purE (N5-carboxyaminoimidazole ribonucleotide mutase) in Pseudomonas putida

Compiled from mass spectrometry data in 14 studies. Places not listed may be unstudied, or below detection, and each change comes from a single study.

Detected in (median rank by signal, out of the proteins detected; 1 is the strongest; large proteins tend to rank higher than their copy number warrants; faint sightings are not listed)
cultured cells: rank 510 of 2000 (14 studies, middle half 430 to 640)

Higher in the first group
Pseudomonas putida KT2440 CRISPRi strains engineered for isoprenol production; CRISPRi PP_0368+PP_0528+PP_0812 vs control strain: 1.5× (n=3)

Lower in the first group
Pseudomonas putida KT2440 engineered strain 2595; 48 h vs 8 h in deepwell plates: 3.7× (n=3)